Title: Macaca mulatta ECHS1 (Enoyl-CoA hydratase, mitochondrial)

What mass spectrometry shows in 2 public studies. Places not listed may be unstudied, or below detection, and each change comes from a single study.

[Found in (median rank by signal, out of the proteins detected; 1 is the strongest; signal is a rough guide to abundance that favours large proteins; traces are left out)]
• entorhinal cortex; no. 430 of 1300 (1 study)
• primary visual cortex; no. 500 of 1200 (1 study)
• dorsolateral prefrontal cortex; no. 500 of 1100 (1 study)
• seminal plasma; no. 1100 of 1600 (1 study)